# Homo sapiens GTF2H2 (General transcription factor IIH subunit 2)

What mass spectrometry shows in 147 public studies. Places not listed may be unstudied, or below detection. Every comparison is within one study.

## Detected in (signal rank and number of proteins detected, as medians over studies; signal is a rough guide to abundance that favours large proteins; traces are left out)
- OV81.2 cells | #1900 of 7200 (1 study)
- lymphoma cell lines | #2700 of 9100 (1 study)
- K029A cells | #2400 of 6600 (1 study)
- OV231 cells | #2600 of 7200 (1 study)
- cancer cell lines | #2500 of 6600 (1 study)
- LNCaP cells | #2500 of 6300 (4 studies, 2000 to 3500)
- MCF7 and T47D cells | #2900 of 7400 (1 study)
- K562 cells | #2800 of 7000 (11 studies, middle half 2400 to 3100)
- HCT116 cells | #2900 of 7400 (7 studies, 420 to 4600)
- Merkel cell carcinoma xenograft tumor (Homo sapiens with Mus musculus) | #3600 of 11000 (1 study)
- HMy2.C1R cells | #3000 of 7700 (1 study)
- MIA PaCa-2 cells | #2600 of 5600 (4 studies, 1000 to 3900)
- THP-1 macrophages | #2800 of 6300 (2 studies, 2300 to 3300)
- OMM2.3 cells | #2000 of 3300 (1 study)
- A2780 cells | #3100 of 7600 (2 studies, 2600 to 3600)
- ovarian clear cell carcinoma cells | #2800 of 6100 (1 study)
- N/TERT-1 keratinocytes | #3000 of 6900 (1 study)
- Jurkat cells | #3200 of 7700 (3 studies, 2700 to 5000)
- OVCAR-3 cells | #3500 of 8700 (2 studies, 2500 to 4400)
- HT-29 cells | #3600 of 9400 (2 studies, 3600 to 3700)
- Panc-1 cells | #3400 of 7800 (3 studies, 2800 to 3900)
- PC-3 cells | #3600 of 9000 (1 study)
- HT-1080 cells | #3600 of 8900 (1 study)
- SEM cells | #3500 of 8100 (1 study)
- DU145 cells | #3000 of 6000 (1 study)
- HEK293T cells | #3500 of 7800 (5 studies, 3300 to 4100)
- THP-1 macrophages (Homo sapiens with Vaccinia virus) | #3400 of 7200 (1 study)
- NALM-6 cells | #3700 of 8100 (1 study)
- SNU-C5 cells (Homo sapiens with Escherichia coli) | #3900 of 9100 (1 study)
- pluripotent stem cells | #3100 of 5600 (1 study)
- A549 cells (Homo sapiens with Influenza A virus) | #3800 of 8600 (1 study)
- iPSC-derived cardiomyocytes | #4300 of 11000 (1 study)
- U1 cells (Homo sapiens with Human immunodeficiency virus 1) | #3400 of 6400 (1 study)
- D283 Med cells | #4100 of 9600 (1 study)
- SW1463 cells | #3900 of 8600 (1 study)
- SNU-C5 cells | #3700 of 8000 (1 study)
- cancer-associated fibroblasts | #3400 of 6400 (1 study)
- ARPE-19 cells | #3900 of 8300 (1 study)
- KBM-7 cells | #3700 of 7500 (1 study)
- SW480 cells | #3900 of 8200 (4 studies, 2800 to 4600)
- colorectal cancer organoids | #3500 of 6400 (1 study)
- HepG2 cells | #3900 of 8200 (4 studies, 710 to 4900)
- SK-MEL-2 cells | #3600 of 6600 (1 study)
- tumor pericytes | #3300 of 5600 (1 study)
- SUM159PT cells | #3600 of 6400 (1 study)
- DLD-1 cells | #4300 of 9300 (2 studies, 3500 to 5100)
- MDA-MB-231 cells | #3500 of 6200 (8 studies, middle half 3000 to 3600)
- SH-SY5Y cells | #4300 of 9400 (4 studies, 4100 to 4900)
- T24 cells | #4000 of 7700 (2 studies, 3700 to 4300)
- Huh7 cells (Homo sapiens with SARS coronavirus) | #3700 of 6500 (1 study)
- U937 cells | #3900 of 6800 (2 studies, 3800 to 4000)
- LPS141 cells | #3800 of 6600 (1 study)
- MCF7 cells | #3800 of 6600 (5 studies, 3000 to 3900)
- colon cancer cells | #3700 of 6100 (1 study)
- MEL202 R625G-DEG cells | #4200 of 7900 (1 study)
- HPNE cells | #3300 of 4900 (1 study)
- head and neck squamous cell carcinoma tumor | #4600 of 9200 (1 study)
- Huh7 cells | #4100 of 7400 (5 studies, 3500 to 4500)
- A375 cells | #4200 of 7500 (2 studies, 3700 to 4700)
- MRC-5 cells | #3700 of 5900 (1 study)
- SW620 cells | #4300 of 7900 (1 study)
- 1BR3-hTERT cells | #4200 of 7400 (1 study)
- hTERT RPE-1 cells | #4300 of 7800 (2 studies, 3700 to 4900)
- A549 cells (Homo sapiens with Simian adenovirus Y25 with Severe acute respiratory syndrome coronavirus 2) | #4000 of 6400 (1 study)
- MRC-5 cells (Homo sapiens with Simian adenovirus Y25 with Severe acute respiratory syndrome coronavirus 2) | #3800 of 5900 (1 study)
- prostate cancer cells | #4900 of 9600 (1 study)
- U2OS cells | #4300 of 7500 (4 studies, 3900 to 4700)
- Calu-3 cells (Homo sapiens with Severe acute respiratory syndrome coronavirus 2) | #4300 of 7400 (2 studies, 4000 to 4700)
- NCI-H292 cells | #3900 of 6000 (1 study)
- neurons | #3900 of 5800 (1 study)
- 293T cells (Homo sapiens with Severe acute respiratory syndrome coronavirus 2) | #4500 of 7600 (1 study)
- renal proximal tubular epithelial cells (Homo sapiens with BK polyomavirus) | #4400 of 7500 (1 study)
- umbilical vein endothelial cells | #4100 of 6500 (1 study)
- renal proximal tubular epithelial cells | #4500 of 7500 (1 study)
- A549 cells | #4400 of 7400 (4 studies, 3800 to 4900)
- MDA-MB-231-LM2 cells | #3900 of 5600 (1 study)
- Calu-3 cells | #4500 of 7400 (1 study)
- SK-N-BE(2) cells | #4000 of 6000 (1 study)
- HEK293 cells | #4600 of 7700 (8 studies, middle half 3900 to 5100)
- 293T cells | #4600 of 7600 (1 study)
- Huh7 cells (Homo sapiens with Severe acute respiratory syndrome coronavirus 2) | #4600 of 7600 (1 study)
- microglia | #4500 of 7200 (1 study)
- BT-549 cells | #4600 of 7500 (1 study)
- Caco-2 cells (Homo sapiens with Severe acute respiratory syndrome coronavirus 2) | #4600 of 7400 (1 study)
- THP-1 cells | #4500 of 7100 (1 study)
- Caco-2 cells | #4500 of 7100 (2 studies, 4300 to 4600)
- NCI-H660 cells | #5200 of 9500 (1 study)
- cholangiocytes | #4700 of 7500 (1 study)
- DAOY cells | #4600 of 7000 (1 study)
- T-ALL cells | #4700 of 7500 (1 study)
- melanoma | #4800 of 7300 (1 study)
- OECM-1 cells | #4600 of 6700 (1 study)
- Ishikawa cells | #4700 of 6800 (1 study)
- placenta barrier model | #4800 of 7000 (1 study)
- urothelial cells | #5100 of 7500 (1 study)
- RKO cells | #5000 of 7300 (1 study)
- urothelial cells (Homo sapiens with BK polyomavirus) | #5100 of 7500 (1 study)
- HMC3 cells | #5300 of 8200 (1 study)
- colorectal tumor | #6500 of 10000 (1 study)

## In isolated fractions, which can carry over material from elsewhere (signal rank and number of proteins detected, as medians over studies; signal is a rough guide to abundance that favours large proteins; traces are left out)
- HEK293F cells, nucleus | #190 of 5100 (1 study)
- HEK293F cells, cytoplasm | #840 of 5700 (1 study)
- HEK293 cells, chromatin | #1100 of 4500 (1 study)

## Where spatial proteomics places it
- nucleus | NCI-H1568 cells, Flp-In 293 cells, HEK293 cells, iNeurons, CFBE41o- cells

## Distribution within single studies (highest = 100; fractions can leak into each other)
- MHH-CALL-2 cells 100, Kasumi-10 cells 98, MN-60 cells 85, MHH-CALL-4 cells 79, down to MHH-CALL-3 cells 21
- MOLM-16 cells 100, K562 cells 95, NOMO-1 cells 47

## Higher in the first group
- EBV infection (2 days) vs uninfected, in primary B cells isolated from human peripheral blood and cultured: 1.5× (n=3)
- EBV infection (4 days) vs uninfected, in primary B cells isolated from human peripheral blood and cultured: 1.3× (n=3)
- AAV5 triple transfection (72 h) vs mock transfection, in human FreeStyle 293-F (HEK293) suspension cells: 2.4× (n=3)
- hepatocellular carcinoma tumor vs adjacent non-tumor tissue, in liver tissue from patients with hepatocellular carcinoma: 2.2× (n=124)
- temozolomide for 21 days vs untreated, in human U251 glioblastoma cells under continuous temozolomide treatment: 1.5× (n=5)
- reconditioning with whole blood vs decellularized, in tissue-engineered human veins: 1.6× (n=15)

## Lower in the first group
- DMAC1 knockout vs wild type, in human HEK293T cells: 1.8× (n=3)
- chronic BRAF-inhibitor resistant vs parental, both DMSO-treated, in human K029A melanoma cells: 1.3× (n=3)
- heat shock (0 h recovery) vs mock shock, in NP-40-soluble proteins of human K562 cells: 1.3× (n=3)
- heat shock (1 h recovery) vs mock shock, in NP-40-soluble proteins of human K562 cells: 1.3× (n=3)
- heat shock (3 h recovery) vs mock shock, in NP-40-soluble proteins of human K562 cells: 1.4× (n=3)
- 10 nM R1881 vs ethanol vehicle, in human LNCaP cells grown in charcoal-stripped serum medium: 1.5× (n=3)
- compound T (48 h) vs DMSO, in human LNCaP cells: 2× (n=3)
- palbociclib (7 days) vs DMSO, in serum-containing medium, in human MDA-MB-231 breast cancer cells: 1.4× (n=2)
- day 3 vs day 0 of neuronal induction, 2D culture, in human ReNcell neural stem cells differentiated into neurons: 1.3× (n=2)
- day 8 vs day 0 of neuronal induction, 2D culture, in human ReNcell neural stem cells differentiated into neurons: 1.5× (n=2)
- day 18 vs day 0 of neuronal induction, 2D culture, in human ReNcell neural stem cells differentiated into neurons: 1.6× (n=2)
- day 8 vs day 0 of neuronal induction, 3D culture, in human ReNcell neural stem cells differentiated into neurons: 1.3× (n=2)
- aging vs control, in human WI-38 fibroblast cells: 1.3×

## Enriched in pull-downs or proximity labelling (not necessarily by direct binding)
- SH-SZT2 pull-down (starved) vs SH-GFP pull-down, in anti-Strep pull-downs from human HEK293 Flp-In T-REx cells inducibly expressing SH-tagged bait: quantified only in SZT2 starved (n=6)
- TwinStrep-AMPK alpha1 pull-down vs vector control pull-down, in Strep affinity pull-downs from human HEK293T cells: 5.7× (n=3)
- AS25 monobody pull-down vs HA4 Y87A control monobody pull-down, in streptavidin pull-downs with biotinylated monobodies from human K562 cell lysate: 3.1× (n=3)

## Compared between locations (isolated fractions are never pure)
- nucleus vs cytosol, resting cells, in Homo sapiens CD4+ T cells: 2.7× higher (n=3)
- nuclear fraction vs cytoplasmic fraction, in Homo sapiens HEK293F cells: 5.8× higher (n=4)
- microsomes vs cell lysate, in human HEK293T cells expressing cleavable epitope-tagged REEP5: 1.3× lower (n=3)